Escherichia coli yjjI (Uncharacterized protein YjjI)

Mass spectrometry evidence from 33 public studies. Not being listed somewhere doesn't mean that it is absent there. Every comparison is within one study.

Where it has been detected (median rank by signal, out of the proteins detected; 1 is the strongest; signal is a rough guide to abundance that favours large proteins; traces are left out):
• cultured cells (Escherichia coli with Eggerthella lenta); #440 of 1300 (1 study)
• adhered cells; #430 of 1000 (1 study)
• cultured cells; #870 of 2000 (25 studies, middle half 680 to 1100)
• cultured cells (Escherichia coli with Escherichia phage hildybeyeler); #1400 of 2400 (1 study)
• biofilm; #1300 of 2100 (2 studies, 1200 to 1400)
• cultured cells (Escherichia coli with Escherichia virus T7); #1600 of 2700 (1 study)

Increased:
• Escherichia coli ATCC 25922 grown to early stationary phase in Mueller-Hinton broth; nitroxoline-resistant mutant M1 vs wild type: 1.7x (n=4)
• Escherichia coli ATCC 25922 grown to early stationary phase in Mueller-Hinton broth; nitroxoline-resistant mutant M7 vs wild type: 1.6x (n=4)
• Escherichia coli K-12 MG1655 cultures; lon E240K suppressor vs rnpA49 parent, both at 40 C: 1.6x (n=2)
• Escherichia coli K-12 MG1655 cultures; 5x rnpA49 amplification vs rnpA49 parent, both at 40 C: 1.6x (n=2)
• Escherichia coli BW25113 cells grown in Mueller Hinton broth, exponential phase; tolC ybjP double deletion vs wild type, exponential phase: 2.9x (n=3)

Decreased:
• Escherichia coli MG1655 cells grown in LB; dnaKJ deletion vs wild type: 4x (n=2)
• Escherichia coli BW25113 cultures; CP4-57 prophage deletion vs wild type, mid-log in LB: 1.7x (n=3)
• Escherichia coli BW25113 cultures; ssrA deletion vs wild type, mid-log in LB: 1.7x (n=3)
• uropathogenic Escherichia coli CFT073 cells grown in MOPS glucose minimal medium; aerobic vs anaerobic growth, wild type: 130x (n=3)
• Escherichia coli K-12 MG1655 cells grown in MOPS glucose minimal medium; aerobic vs anaerobic growth, wild type: 100x (n=3)
• Escherichia coli BW25113 cells grown anaerobically in LB with nitrate; 2,2'-dipyridyl (iron chelation) vs no chelator, in tusA deletion: 2x (n=3)

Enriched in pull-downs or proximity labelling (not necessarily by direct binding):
• anti-FLAG pull-downs from Escherichia coli K12 lysate with TEV elution; RpoB-SPA pull-down vs untagged K12 mock pull-down: quantified only in RpoB bait (n=3, technical repeats)
• probe-labelled Escherichia coli K-12 cells, avidin pull-down; probe A-PM-P2 10 µM vs DMSO: 2.8x (n=4)
• probe-labelled Escherichia coli K-12 cells, avidin pull-down; probe A-PM-P2 50 µM vs DMSO: 7.4x (n=4)